SYBU Syntabulin, Homo sapiens [Q9NX95]

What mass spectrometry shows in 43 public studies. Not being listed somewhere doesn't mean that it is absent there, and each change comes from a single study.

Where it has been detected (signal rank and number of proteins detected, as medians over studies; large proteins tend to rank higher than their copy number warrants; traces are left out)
- hCMEC/D3 cells | no. 1800 of 3200 (1 study)
- Purkinje cells | no. 2000 of 3400 (1 study)
- NCI-H660 cells | no. 3300 of 9500 (1 study)
- iPSC-derived astrocytes | no. 2700 of 6000 (2 studies, 2500 to 3000)
- HEK293T cells (Homo sapiens with Severe acute respiratory syndrome coronavirus 2) | no. 2600 of 5200 (1 study)
- dentate gyrus | no. 2900 of 4900 (1 study)
- colorectal cancer organoids | no. 3500 of 6400 (1 study)
- hepatocytes | no. 3500 of 5100 (1 study)
- brain | no. 3500 of 5100 (2 studies, 2600 to 4400)
- cortical organoids | no. 4000 of 6100 (1 study)
- KM12 cells | no. 4300 of 6700 (1 study)
- 22Rv1 cells | no. 4600 of 7300 (1 study)
- exocrine pancreas | no. 4500 of 6700 (1 study)
- endothelial colony forming cells | no. 5100 of 8300 (1 study)
- JJN-3 cells | no. 5100 of 8400 (1 study)
- prefrontal cortex | no. 5200 of 8500 (1 study)
- LNCaP cells | no. 5300 of 8800 (1 study)
- Flp-In T-REx 293 cells | no. 5100 of 8300 (1 study)
- A549 cells (Homo sapiens with Influenza A virus) | no. 5900 of 8600 (1 study)
- LS180 cells | no. 6700 of 11000 (1 study)
- PC-3 cells | no. 6200 of 9000 (1 study)

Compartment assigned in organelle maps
- mitochondrion (UniProt gives cytoplasm and cytoskeleton) | NCI-H1568 cells, NCI-H1975 cells, NCI-H2009 cells, NCI-H727 cells

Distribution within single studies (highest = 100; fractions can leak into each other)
- bone cancer cell lines 100, upper aerodigestive tract cancer cell lines 72, large intestine cancer cell lines 66, esophagus cancer cell lines 66, down to central nervous system cancer cell lines 26
- SK-BR-3 cells 100, HCC70 cells 91, LCC2 cells 77, HCC1187 cells 68, down to HCC1569 cells 29
- HCC1419 cells 100, BT-20 cells 65, HCC1143 cells 55, MDA-MB-157 cells 52, down to T47D cells 37
- HCC1937 cells 100, MDA-MB-468 cells 93, HCC1599 cells 58, MDA-MB-453 cells 42, down to BT-549 cells 29

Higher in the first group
- human A431 epidermoid carcinoma cells; gefitinib (48 h) vs untreated, both with BCL6 siRNA: 1.5× (n=3)
- human BT474 breast cancer cells; 20 µM E2 vs untreated: 2.2× (n=4)
- 10-week cortical organoids differentiated from human induced pluripotent stem cells vs human induced pluripotent stem cells (UCLiOO017-A-1 line); cortical organoids (IDMA medium) vs undifferentiated iPSCs: quantified only in IDMA organoid (n=3)
- 10-week cortical organoids differentiated from human induced pluripotent stem cells vs human induced pluripotent stem cells (UCLiOO017-A-1 line); cortical organoids (BrainPhys medium) vs undifferentiated iPSCs: quantified only in BrainPhys organoid (n=3)
- human iPSC-derived cells carrying doxycycline-inducible NGN2, cultured feeder-free; day 7 of neuronal induction vs undifferentiated iPSCs: quantified only in Day 7 neurons (n=3)
- human iPSC-derived cells carrying doxycycline-inducible NGN2, cultured feeder-free; day 14 of neuronal induction vs undifferentiated iPSCs: quantified only in Day 14 neurons (n=3)
- human induced pluripotent stem cells differentiated into keratinocytes in culture; day 17 of differentiation vs day 0: quantified only in Day 17 (n=5)
- human KOLF2.1J iPSCs differentiated into neurons in culture; day 14 of neuronal differentiation vs undifferentiated iPSCs: quantified only in day 14 (n=5)
- human KOLF2.1J iPSCs differentiated into neurons in culture; day 21 of neuronal differentiation vs undifferentiated iPSCs: quantified only in day 21 (n=5)
- human KOLF2.1J iPSCs differentiated into neurons in culture; day 28 of neuronal differentiation vs undifferentiated iPSCs: quantified only in day 28 (n=5)
- human LNCaP cells grown in charcoal-stripped serum medium; 10 nM R1881 vs ethanol vehicle: 1.7× (n=3)
- human ReNcell neural stem cells differentiated into neurons; day 3 vs day 0 of neuronal induction, 2D culture: 3.6× (n=2)
- human ReNcell neural stem cells differentiated into neurons; day 8 vs day 0 of neuronal induction, 2D culture: 2.8× (n=2)
- human ReNcell neural stem cells differentiated into neurons; day 18 vs day 0 of neuronal induction, 2D culture: 3.3× (n=2)
- human ReNcell neural stem cells differentiated into neurons; day 3 vs day 0 of neuronal induction, 3D culture: 2.2× (n=2); this study has 2 more such comparisons
- intact dorsal forebrain-enriched telencephalic organoids grown from human H9 embryonic stem cells; day 90 vs day 60: 1.4× (n=3)

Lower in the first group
- human 22Rv1 prostate cancer cells vs human RWPE-1 benign prostate epithelial cells; 22Rv1 prostate cancer cells vs benign RWPE-1 cells, both in MEM: 4.7× (n=3)
- adrenal gland tissue from children; adrenocortical tumour vs normal adrenal tissue: 1.6× (n=32)
- cultured human cells; covalent PIN1 inhibitor CL41 vs DMSO: 1.4× (n=2)
- human iPSC-derived (KOLF2.1J) neurons differentiated for 21 days; HSV-1 (MOI 1, 5 days) vs mock infection: 1.5× (n=3)
- formalin-fixed paraffin-embedded liver tissue from patients with hepatocellular carcinoma; lymphocyte-rich hepatocellular carcinoma vs adjacent normal tissue: 1.7× (n=13)
- human LNCaP prostate cancer cells vs human RWPE-1 benign prostate epithelial cells; LNCaP prostate cancer cells vs benign RWPE-1 cells, both in MEM: 5.1× (n=3)
- early-stage non-small cell lung cancer tumours; squamous cell carcinoma vs adenocarcinoma: 1.5× (n=32)
- early-stage non-small cell lung cancer tumours; large cell carcinoma vs adenocarcinoma: 1.5× (n=22)
- human NCI-H1944 lung adenocarcinoma cells; IFN-γ (24 h) vs no IFN-γ, both with negative control siRNA: 1.3× (n=3)
- human NCI-H1944 lung adenocarcinoma cells; IFN-γ (24 h) vs no IFN-γ, both with PTP4A1 siRNA: 1.3× (n=3)
- human PC3 prostate cancer cells vs human RWPE-1 benign prostate epithelial cells; PC3 prostate cancer cells vs benign RWPE-1 cells, both in MEM: 1.6× (n=3)
- in vitro differentiated human SGBS adipocytes; rosiglitazone vs DMSO (4 days): 1.8× (n=4)
- in vitro differentiated human SGBS adipocytes; rosiglitazone vs DMSO (8 days): 1.8× (n=3)

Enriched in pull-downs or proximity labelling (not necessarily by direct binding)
- APEX2 proximity-labelling streptavidin pull-downs from human HEK293 Flp-In T-REx cells; APEX2-ULK1 vs APEX2 alone, both with non-targeting siRNA: 6× (n=3)
- APEX2 proximity-labelling streptavidin pull-downs from human HEK293 Flp-In T-REx cells; APEX2-ULK1 vs APEX2 alone, both with FIP200 siRNA: 3.2× (n=3)
- anti-His pull-downs from human HEK293T Flp-In T-REx cells after DSP cross-linking and digitonin lysis; AFG3L2 E408Q-His pull-down vs cells without His-tagged bait: 2.4× (n=4)
- APEX2 proximity-labelling streptavidin pull-downs from human U2OS Flp-In T-REx cells expressing mitochondria-anchored FRB-FIS1; APEX2-ULK1 wild type vs APEX2 alone, both tethered to mitochondria: 5.3× (n=3)
- APEX2 proximity-labelling streptavidin pull-downs from human U2OS Flp-In T-REx cells expressing mitochondria-anchored FRB-FIS1; APEX2-ULK1-K46I vs APEX2 alone, both tethered to mitochondria: 5.2× (n=3)

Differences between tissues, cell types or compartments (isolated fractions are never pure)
- Homo sapiens; hepatic stellate cells vs hepatocytes: 13× lower (n=3)
- Homo sapiens; liver sinusoidal endothelial cells vs hepatocytes: 34× lower (n=3)

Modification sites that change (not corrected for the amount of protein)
- S214 phosphorylation (Q9NX95): human DLD-1 cells; 10% serum (10 min) vs untreated: 1.5× higher (n=4)
- S214 phosphorylation (Q9NX95): human ML-1 cells; 10% serum (10 min) vs untreated: 1.7× higher (n=4)
- S88 phosphorylation (Q9NX95): human DLD-1 cells; 10% serum (10 min) vs untreated: 4× lower (n=4)